# Homo sapiens FGF13 (Fibroblast growth factor 13)

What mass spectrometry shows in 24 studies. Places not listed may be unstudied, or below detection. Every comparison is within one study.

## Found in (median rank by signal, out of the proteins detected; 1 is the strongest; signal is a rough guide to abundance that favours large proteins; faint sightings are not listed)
- iPSC-derived neurons [rank 1400 of 6900 (3 studies, 920 to 4800)]
- iPSC-derived dopaminergic neurons [rank 2200 of 8800 (1 study)]
- induced neurons [rank 2600 of 8700 (2 studies, 2400 to 2900)]
- midbrain organoids [rank 2700 of 6300 (1 study)]
- cerebral organoids [rank 3200 of 6800 (4 studies, 3000 to 4400)]
- neurons [rank 3200 of 5800 (1 study)]
- double-positive cells [rank 3700 of 5800 (1 study)]
- embryonic stem cells [rank 4700 of 8400 (2 studies, 3500 to 5800)]
- iPSC-derived neuronal cells [rank 5100 of 7600 (1 study)]
- Merkel cell carcinoma xenograft tumor (Homo sapiens with Mus musculus) [rank 6200 of 11000 (1 study)]

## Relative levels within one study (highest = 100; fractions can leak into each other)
- fractions of neural stem cells: nucleus 100, cytosol 17, whole 13

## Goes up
- 22Rv1 prostate cancer cells vs benign RWPE-1 cells, both in MEM — human 22Rv1 prostate cancer cells vs human RWPE-1 benign prostate epithelial cells — quantified only in 22Rv1 (n=3)
- day 25 vs day 0 of differentiation — human cerebral organoids derived from stem cells — 1.5-fold (n=4)
- day 43 vs day 0 of differentiation — human cerebral organoids derived from stem cells — 2-fold (n=4)
- day 70 vs day 0 of differentiation — human cerebral organoids derived from stem cells — 2.4-fold (n=4)
- day 120 vs day 0 of differentiation — human cerebral organoids derived from stem cells — 2.2-fold (n=4)
- day 7 of neuronal induction vs undifferentiated iPSCs — human iPSC-derived cells carrying doxycycline-inducible NGN2, cultured feeder-free — quantified only in Day 7 neurons (n=3)
- day 14 of neuronal induction vs undifferentiated iPSCs — human iPSC-derived cells carrying doxycycline-inducible NGN2, cultured feeder-free — quantified only in Day 14 neurons (n=3)
- 4 days vs 0 min of differentiation — human pluripotent stem cells differentiating into cerebral organoids — 1.5-fold (n=4)
- 8 days vs 0 min of differentiation — human pluripotent stem cells differentiating into cerebral organoids — 3.2-fold (n=4)
- EZH2 inhibitor vs DMSO — human SU-DHL-6 diffuse large B cell lymphoma cells — 1.9-fold (n=4)
- 2% DMSO vs N2B27 medium without DMSO — human naive pluripotent stem cells differentiated in 2D culture toward trophectoderm — 1.5-fold

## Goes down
- BI03058451 (1 µM, 24 h) vs DMSO — human HEK293 cells — 1.9-fold (n=3)
- cycloheximide (100 µg/ml, 24 h) vs DMSO — human HEK293 cells — 1.6-fold (n=3)
- CC-885 (1 µM, 24 h) vs DMSO — human HEK293 cells — 2-fold (n=3)
- day 1 vs day 0 of neuronal differentiation — H9 human embryonic stem cells differentiating into induced neurons by NGN2 induction — 1.9-fold (n=2)
- day 2 vs day 0 of neuronal differentiation — H9 human embryonic stem cells differentiating into induced neurons by NGN2 induction — 3-fold (n=2)
- day 4 vs day 0 of neuronal differentiation — H9 human embryonic stem cells differentiating into induced neurons by NGN2 induction — 2.9-fold (n=2)
- day 6 vs day 0 of neuronal differentiation — H9 human embryonic stem cells differentiating into induced neurons by NGN2 induction — 3.6-fold (n=2); this study has 3 more such comparisons
- HSV-1 (MOI 0.1, 5 days) vs mock infection — human iPSC-derived (KOLF2.1J) neurons differentiated for 21 days — 1.5-fold (n=3)
- HSV-1 (MOI 1, 5 days) vs mock infection — human iPSC-derived (KOLF2.1J) neurons differentiated for 21 days — 1.7-fold (n=3)
- imatinib-resistant ImR vs parental K562, both drug-free — human K562 chronic myeloid leukemia cells and their imatinib-resistant derivative ImR — 1.7-fold (n=4)

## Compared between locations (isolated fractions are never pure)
- nucleus vs whole cell input — human neural stem cells — 6.3-fold higher (n=4)
- nucleus vs cytosol — human neural stem cells — 4.1-fold higher (n=4)

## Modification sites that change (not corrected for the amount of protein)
- S208 phosphorylation (Q92913): 4 days vs 0 min of differentiation — human pluripotent stem cells differentiating into cerebral organoids — 1.7-fold higher (n=4)
- S208 phosphorylation (Q92913): 8 days vs 0 min of differentiation — human pluripotent stem cells differentiating into cerebral organoids — 3.5-fold higher (n=4)
- T222 phosphorylation (Q92913): 4 days vs 0 min of differentiation — human pluripotent stem cells differentiating into cerebral organoids — 1.8-fold higher (n=4)
- T222 phosphorylation (Q92913): 8 days vs 0 min of differentiation — human pluripotent stem cells differentiating into cerebral organoids — 3.4-fold higher (n=4)